== Galactokinase 1 (GALK1) in Chlorocebus sabaeus ==

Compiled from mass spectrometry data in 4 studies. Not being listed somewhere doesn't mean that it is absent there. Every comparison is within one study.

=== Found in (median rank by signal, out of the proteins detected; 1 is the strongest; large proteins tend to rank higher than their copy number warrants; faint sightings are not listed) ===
Vero E6 cells (Chlorocebus sabaeus with Severe acute respiratory syndrome coronavirus 2) | rank 1000 of 5300 (2 studies, 760 to 1300)
COS-7 cells | rank 2300 of 7900 (1 study)
Vero E6 cells | rank 1900 of 5100 (2 studies, 1300 to 2400)